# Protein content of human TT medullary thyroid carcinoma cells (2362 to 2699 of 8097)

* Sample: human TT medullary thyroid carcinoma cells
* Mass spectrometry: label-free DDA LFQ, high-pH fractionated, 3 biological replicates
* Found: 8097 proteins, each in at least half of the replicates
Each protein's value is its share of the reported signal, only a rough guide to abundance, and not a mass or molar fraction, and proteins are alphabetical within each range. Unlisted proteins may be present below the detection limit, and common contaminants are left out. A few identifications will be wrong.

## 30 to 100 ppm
ATP-binding cassette sub-family F member 2 (ABCF2); Phosphatidylserine lipase ABHD16A (ABHD16A); Angiotensin-converting enzyme (ACE); Acyl-coenzyme A thioesterase 13 (ACOT13); Acyl-coenzyme A thioesterase 8 (ACOT8); Adenosine deaminase (ADA); Acireductone dioxygenase (ADI1); Adenosine kinase (ADK); Ankyrin-2 (ANK2); Amyloid beta precursor like protein 1 (APLP1); MICOS complex subunit MIC26 (APOO); DCC-interacting protein 13-alpha (APPL1); Brefeldin A-inhibited guanine nucleotide-exchange protein 2 (ARFGEF2); Rho GTPase-activating protein 35 (ARHGAP35).
Rho GTPase-activating protein 5 (ARHGAP5); Rho guanine nucleotide exchange factor 1 (ARHGEF1); Rho guanine nucleotide exchange factor 7 (ARHGEF7); Armadillo repeat-containing protein 8 (ARMC8); Armadillo repeat-containing X-linked protein 3 (ARMCX3); Damage-control phosphatase ARMT1 (ARMT1); Histone-lysine N-methyltransferase ASH1L (ASH1L); Atlastin-2 (ATL2); Renin receptor (ATP6AP2); ATP synthase mitochondrial F1 complex assembly factor 2 (ATPAF2); Beta-1,3-glucosyltransferase (B3GLCT); 2-oxoisovalerate dehydrogenase subunit alpha, mitochondrial (BCKDHA); Dehydrogenase/reductase SDR family member 6 (BDH2); Ribosome biogenesis protein BOP1 (BOP1).
BRI3-binding protein (BRI3BP); Protein Njmu-R1 (C17orf75); Calcium-binding protein 39-like (CAB39L); Calmodulin-regulated spectrin-associated protein 3 (CAMSAP3); F-actin-uncapping protein LRRC16A (CARMIL1); Coiled-coil domain-containing protein 12 (CCDC12); Monocyte differentiation antigen CD14 (CD14); OX-2 membrane glycoprotein (CD200); CD2 antigen cytoplasmic tail-binding protein 2 (CD2BP2); Cadherin-3 (CDH3); Cyclin-dependent kinase 2 (CDK2); CUGBP Elav-like family member 1 (CELF1); Cell migration-inducing and hyaluronan-binding protein (CEMIP); Chromodomain-helicase-DNA-binding protein 3 (CHD3).
Protein cholesin (CHLSN); Claudin-3 (CLDN3); CAP-Gly domain-containing linker protein 2 (CLIP2); Clathrin light chain A (CLTA); Conserved oligomeric Golgi complex subunit 6 (COG6); Conserved oligomeric Golgi complex subunit 7 (COG7); Conserved oligomeric Golgi complex subunit 8 (COG8); Coilin (COIL); 2-methoxy-6-polyprenyl-1,4-benzoquinol methylase, mitochondrial (COQ5); Atypical kinase COQ8B, mitochondrial (COQ8B); Ubiquinone biosynthesis protein COQ9, mitochondrial (COQ9); Cytochrome c oxidase assembly protein COX20, mitochondrial (COX20); Cytochrome c oxidase subunit 6B1 (COX6B1); Copine-1 (CPNE1).
Serine/threonine-protein phosphatase CPPED1 (CPPED1); Rootletin (CROCC); Tyrosine-protein kinase CSK (CSK); Casein kinase I isoform alpha (CSNK1A1); Casein kinase II subunit beta (CSNK2B); Coxsackievirus and adenovirus receptor (CXADR); Cytoplasmic FMR1-interacting protein 2 (CYFIP2); CXXC motif containing zinc binding protein (CZIB); Probable ATP-dependent RNA helicase DDX10 (DDX10); D-glutamate cyclase, mitochondrial (DGLUCY); Dihydroorotate dehydrogenase (quinone), mitochondrial (DHODH); 2-oxoadipate dehydrogenase complex component E1 (DHTKD1); Pre-mRNA-splicing factor ATP-dependent RNA helicase PRP16 (DHX38); Protein dispatched homolog 2 (DISP2).
Disks large-associated protein 4 (DLGAP4); Delta-like protein 3 (DLL3); Mitochondrial import inner membrane translocase subunit TIM14 (DNAJC19); Dedicator of cytokinesis protein 7 (DOCK7); Dedicator of cytokinesis protein 9 (DOCK9); Evolutionarily conserved signaling intermediate in Toll pathway, mitochondrial (ECSIT); Endothelial differentiation-related factor 1 (EDF1); EF-hand domain-containing protein D2 (EFHD2); Translation initiation factor eIF2B subunit epsilon (EIF2B5); Elongator complex protein 1 (ELP1); Echinoderm microtubule-associated protein-like 3 (EML3); Ectonucleotide pyrophosphatase/phosphodiesterase family member 1 (ENPP1); Transcription and mRNA export factor ENY2 (ENY2); E1A-binding protein p400 (EP400).
Band 4.1-like protein 5 (EPB41L5); Endoplasmic reticulum aminopeptidase 2 (ERAP2); Fumarylacetoacetase (FAH); Protein FAM83H (FAM83H); Fructosamine-3-kinase (FN3K); Alpha-ketoglutarate-dependent dioxygenase FTO (FTO); Cyclin-G-associated kinase (GAK); Galactokinase (GALK1); Polypeptide N-acetylgalactosaminyltransferase 1 (GALNT1); GTPase-activating protein and VPS9 domain-containing protein 1 (GAPVD1); Glycine cleavage system H protein, mitochondrial (GCSH); Ganglioside-induced differentiation-associated protein 1-like 1 (GDAP1L1); Geranylgeranyl pyrophosphate synthase (GGPS1); Alpha-galactosidase A (GLA).
Ganglioside GM2 activator (GM2A); Mannose-1-phosphate guanylyltransferase catalytic subunit beta (GMPPB); Protein GOLM2 (GOLM2); Golgi phosphoprotein 3 (GOLPH3); Phospholipid hydroperoxide glutathione peroxidase GPX4 (GPX4); Beta-adrenergic receptor kinase 1 (GRK2); Glutathione S-transferase Mu 2 (GSTM2); General transcription factor IIF subunit 1 (GTF2F1); General transcription factor 3C polypeptide 3 (GTF3C3); General transcription factor 3C polypeptide 4 (GTF3C4); GTP-binding protein 1 (GTPBP1); Histone H2AX (H2AX); HEAT repeat-containing protein 5B (HEATR5B); Heme-binding protein 1 (HEBP1).
Heme-binding protein 2 (HEBP2); E3 ubiquitin-protein ligase HECTD1 (HECTD1); Probable E3 ubiquitin-protein ligase HECTD4 (HECTD4); Helicase-like transcription factor (HLTF); Porphobilinogen deaminase (HMBS); Hydroxymethylglutaryl-CoA lyase, mitochondrial (HMGCL); Protein Hook homolog 2 (HOOK2); Inactive hydroxysteroid dehydrogenase-like protein 1 (HSDL1); Protein HTATIP2 (HTATIP2); Integrin-linked kinase-associated serine/threonine phosphatase 2C (ILKAP); Integrator complex subunit 14 (INTS14); Interferon regulatory factor 2-binding protein 1 (IRF2BP1); Isochorismatase domain-containing protein 2 (ISOC2); Jupiter microtubule associated homolog 2 (JPT2).
Katanin p60 ATPase-containing subunit A-like 2 (KATNAL2); Lysine-specific demethylase 2A (KDM2A); Chromosome-associated kinesin KIF4A (KIF4A); Kinesin heavy chain isoform 5C (KIF5C); Kinesin light chain 4 (KLC4); Importin subunit alpha-4 (KPNA3); Lysosome-associated membrane glycoprotein 2 (LAMP2); Ragulator complex protein LAMTOR2 (LAMTOR2); Glutathione S-transferase LANCL1 (LANCL1); La-related protein 7 (LARP7); Leucine--tRNA ligase, mitochondrial (LARS2); Lysocardiolipin acyltransferase 1 (LCLAT1); Plastin-2 (LCP1); Galectin-8 (LGALS8).
Low-density lipoprotein receptor-related protein 11 (LRP11); E3 ubiquitin-protein ligase listerin (LTN1); Lysophospholipase-like protein 1 (LYPLAL1); Mannosyl-oligosaccharide 1,2-alpha-mannosidase IB (MAN1A2); Dual specificity mitogen-activated protein kinase kinase 1 (MAP2K1); Microtubule-associated protein RP/EB family member 3 (MAPRE3); Microtubule-associated protein tau (MAPT); Methionine adenosyltransferase 2 subunit beta (MAT2B); Methylcrotonoyl-CoA carboxylase subunit alpha, mitochondrial (MCCC1); Melanotransferrin (MELTF); Methionine aminopeptidase 2 (METAP2); Major facilitator superfamily domain-containing protein 10 (MFSD10); Alpha-1,6-mannosyl-glycoprotein 2-beta-N-acetylglucosaminyltransferase (MGAT2); [F-actin]-monooxygenase MICAL1 (MICAL1).
Ubiquitin carboxyl-terminal hydrolase MINDY-1 (MINDY1); Mitotic interactor and substrate of PLK1 (MISP); Corrinoid adenosyltransferase MMAB (MMAB); U3 small nucleolar ribonucleoprotein protein MPP10 (MPHOSPH10); Large ribosomal subunit protein uL14m (MRPL14); Large ribosomal subunit protein uL24m (MRPL24); Large ribosomal subunit protein mL43 (MRPL43); Large ribosomal subunit protein uL29m (MRPL47); Large ribosomal subunit protein mL48 (MRPL48); Small ribosomal subunit protein mS23 (MRPS23); Small ribosomal subunit protein mS34 (MRPS34); Myocardin-related transcription factor B (MRTFB); DNA mismatch repair protein Msh3 (MSH3); ATP synthase F(0) complex subunit a (MT-ATP6).
NADH-ubiquinone oxidoreductase chain 5 (MT-ND5); Microtubule cross-linking factor 3 (MTCL3); Poly(A) RNA polymerase, mitochondrial (MTPAP); Metaxin-2 (MTX2); Mucin-13 (MUC13); N-alpha-acetyltransferase 50 (NAA50); N-acylethanolamine-hydrolyzing acid amidase (NAAA); Condensin complex subunit 3 (NCAPG); NADH dehydrogenase [ubiquinone] 1 beta subcomplex subunit 3 (NDUFB3); NADH dehydrogenase [ubiquinone] 1 beta subcomplex subunit 9 (NDUFB9); NADH dehydrogenase [ubiquinone] 1 subunit C2 (NDUFC2/NDUFC2-KCTD14); NADH dehydrogenase [ubiquinone] iron-sulfur protein 4, mitochondrial (NDUFS4); Neuronal growth regulator 1 (NEGR1); Nestin (NES).
Na(+)/H(+) exchange regulatory cofactor NHE-RF1 (NHERF1); H/ACA ribonucleoprotein complex subunit 2 (NHP2); NIF3-like protein 1 (NIF3L1); Protein NipSnap homolog 3A (NIPSNAP3A); NF-kappa-B-repressing factor (NKRF); Nucleolar complex protein 3 homolog (NOC3L); Nucleolar complex protein 4 homolog (NOC4L); Nucleolar protein 11 (NOL11); Nucleolar protein 14 (NOP14); Nitric oxide synthase-interacting protein (NOSIP); Nardilysin (NRDC); Ribosome biogenesis protein NSA2 homolog (NSA2); Neuronal vesicle trafficking-associated protein 2 (NSG2); 5'(3')-deoxyribonucleotidase, cytosolic type (NT5C).
Cytosolic 5'-nucleotidase 3A (NT5C3A); Nucleoporin NUP35 (NUP35); Nuclear pore complex protein Nup50 (NUP50); Occludin (OCLN); Inositol polyphosphate 5-phosphatase OCRL (OCRL); Opioid growth factor receptor (OGFR); Deubiquitinase OTUD6B (OTUD6B); Serine/threonine-protein kinase OSR1 (OXSR1); Prolyl 3-hydroxylase 1 (P3H1); Polyadenylate-binding protein-interacting protein 1 (PAIP1); Protein PALS2 (PALS2); 4'-phosphopantetheine phosphatase (PANK4); Propionyl-CoA carboxylase alpha chain, mitochondrial (PCCA); Protocadherin beta-8 (PCDHB8).
Pericentrin (PCNT); Retrotransposon-derived protein PEG10 (PEG10); Profilin-2 (PFN2); Phosphorylase b kinase regulatory subunit alpha, skeletal muscle isoform (PHKA1); GPI-anchor transamidase component PIGU (PIGU); Serine/threonine-protein kinase N2 (PKN2); Putative phospholipase B-like 2 (PLBD2); Pyridoxine-5'-phosphate oxidase (PNPO); Polymerase delta-interacting protein 3 (POLDIP3); Protein O-linked-mannose beta-1,2-N-acetylglucosaminyltransferase 1 (POMGNT1); Ribonucleases P/MRP protein subunit POP1 (POP1); POU domain, class 2, transcription factor 1 (POU2F1); Protein phosphatase 1B (PPM1B); Serine/threonine-protein phosphatase PP1-gamma catalytic subunit (PPP1CC).
Protein phosphatase 1 regulatory subunit 21 (PPP1R21); Neurabin-2 (PPP1R9B); Serine/threonine-protein phosphatase 2A 55 kDa regulatory subunit B alpha isoform (PPP2R2A); Serine/threonine-protein phosphatase 2A 56 kDa regulatory subunit alpha isoform (PPP2R5A); Serine/threonine-protein phosphatase 4 catalytic subunit (PPP4C); Lysosomal Pro-X carboxypeptidase (PRCP); Proteasome subunit beta type-10 (PSMB10); Proteasome activator complex subunit 4 (PSME4); Tyrosine-protein phosphatase non-receptor type 23 (PTPN23); Receptor-type tyrosine-protein phosphatase-like N (PTPRN); Receptor-type tyrosine-protein phosphatase S (PTPRS); Poliovirus receptor (PVR); Pyrroline-5-carboxylate reductase 3 (PYCR3); Sulfhydryl oxidase 1 (QSOX1).
Ras-related protein Rab-1A (RAB1A); Ras-related protein Rab-4B (RAB4B); Ras-related protein Rab-5B (RAB5B); Retinoic acid-induced protein 1 (RAI1); Ankycorbin (RAI14); Retinol dehydrogenase 14 (RDH14); Transcription factor p65 (RELA); RAB11-binding protein RELCH (RELCH); Replication factor C subunit 2 (RFC2); Replication factor C subunit 5 (RFC5); GTP-binding protein Rheb (RHEB); Chaperone Ric-8A (RIC8A); RNA-binding protein with serine-rich domain 1 (RNPS1); RNA polymerase II-associated protein 3 (RPAP3).
Large ribosomal subunit protein eL28 (RPL28); Ribonuclease P protein subunit p30 (RPP30); Small ribosomal subunit protein uS19 (RPS15); RNA 3'-terminal phosphate cyclase (RTCA); Protein RUFY3 (RUFY3); Protein SCAF11 (SCAF11); Syntenin-1 (SDCBP); Protein transport protein Sec24D (SEC24D); Selenide, water dikinase 1 (SEPHS1); Septin-5 (SEPTIN5); Serpin B6 (SERPINB6); Actin-histidine N-methyltransferase (SETD3); Splicing factor 3A subunit 2 (SF3A2); Splicing factor 3B subunit 6 (SF3B6).
Sphingosine-1-phosphate lyase 1 (SGPL1); Endophilin-A2 (SH3GL1); Endophilin-B1 (SH3GLB1); Endophilin-B2 (SH3GLB2); Leucine-rich repeat protein SHOC-2 (SHOC2); Nucleotide exchange factor SIL1 (SIL1); S-phase kinase-associated protein 1 (SKP1); Solute carrier family 12 member 2 (SLC12A2); Long-chain fatty acid transport protein 2 (SLC27A2); Acetyl-coenzyme A transporter 1 (SLC33A1); Adenosine 3'-phospho 5'-phosphosulfate transporter 1 (SLC35B2); Small acidic protein (SMAP); Sphingomyelin phosphodiesterase 4 (SMPD4); Small nuclear ribonucleoprotein E (SNRPE).
Small nuclear ribonucleoprotein F (SNRPF); Beta-1-syntrophin (SNTB1); Msx2-interacting protein (SPEN); Spermidine synthase (SRM); Signal transducer and activator of transcription 2 (STAT2); E3 ubiquitin-protein ligase CHIP (STUB1); Syntaxin-16 (STX16); Syntaxin-3 (STX3); Syntaxin-binding protein 5 (STXBP5); ATP-dependent RNA helicase SUPV3L1, mitochondrial (SUPV3L1); Synapsin-1 (SYN1); Synaptogyrin-2 (SYNGR2); Synaptojanin-2-binding protein (SYNJ2BP); TBC1 domain family member 24 (TBC1D24).
TRPM8 channel-associated factor 1 (TCAF1); Transcription factor 20 (TCF20); Dimethyladenosine transferase 1, mitochondrial (TFB1M); Tuftelin-interacting protein 11 (TFIP11); THO complex subunit 5 (THOC5); Mitochondrial import inner membrane translocase subunit Tim23 (TIMM23/TIMM23B); Tight junction protein 2 (TJP2); Transmembrane emp24 domain-containing protein 1 (TMED1); Transmembrane emp24 domain-containing protein 5 (TMED5); Transmembrane protein 214 (TMEM214); Transmembrane protein 33 (TMEM33); Transmembrane protein 70, mitochondrial (TMEM70); Tropomodulin-2 (TMOD2); Tenascin-R (TNR).
TOM1-like protein 2 (TOM1L2); Mitochondrial import receptor subunit TOM22 homolog (TOMM22); Targeting protein for Xklp2 (TPX2); Trafficking protein particle complex subunit 3 (TRAPPC3); E3 ubiquitin-protein ligase TRIM4 (TRIM4); Triple functional domain protein (TRIO); tRNA (guanine(27)-N(2))-dimethyltransferase (TRMT1L); Thioredoxin domain-containing protein 12 (TXNDC12); Ubiquitin-like modifier-activating enzyme 5 (UBA5); Ubiquitin-conjugating enzyme E2 Q1 (UBE2Q1); Ubiquitin-protein ligase E3A (UBE3A); Ubiquitin conjugation factor E4 A (UBE4A); Ubiquitin-like domain-containing CTD phosphatase 1 (UBLCP1); Ubiquitin carboxyl-terminal hydrolase 11 (USP11).
U3 small nucleolar RNA-associated protein 4 homolog (UTP4); Non-selective voltage-gated ion channel VDAC3 (VDAC3); Vacuolar protein sorting-associated protein 18 homolog (VPS18); Syndetin (VPS50); von Willebrand factor D and EGF domain-containing protein (VWDE); WW domain-containing adapter protein with coiled-coil (WAC); Actin nucleation-promoting factor WASL (WASL); WD repeat-containing protein 26 (WDR26); pre-mRNA 3' end processing protein WDR33 (WDR33); WD repeat-containing protein 36 (WDR36); WD repeat-containing protein 5 (WDR5); WD repeat-containing protein 7 (WDR7); Protein Wiz (WIZ); Tyrosine--tRNA ligase, mitochondrial (YARS2).
Zinc finger protein-like 1 (ZFPL1); DBIRD complex subunit ZNF326 (ZNF326).